# AADAC, Uncharacterized protein, Gallus gallus

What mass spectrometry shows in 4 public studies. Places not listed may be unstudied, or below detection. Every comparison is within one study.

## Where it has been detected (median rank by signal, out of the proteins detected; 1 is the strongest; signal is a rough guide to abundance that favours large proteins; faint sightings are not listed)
• liver; rank 370 of 3300 (2 studies, 340 to 390)

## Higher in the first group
• day 15 vs day 1 of chondrogenic culture, in chondrogenic micromass cultures from chicken embryonic limb bud chondroprogenitor cells: quantified only in Day 15 (n=3)
• day 6 vs day 1 of chondrogenic culture, in chondrogenic micromass cultures from chicken embryonic limb bud chondroprogenitor cells: quantified only in Day 6 (n=3)

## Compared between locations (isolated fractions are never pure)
• migrasomes (collagen) vs cell body, in Gallus gallus embryo cells: 2.1× higher (n=3)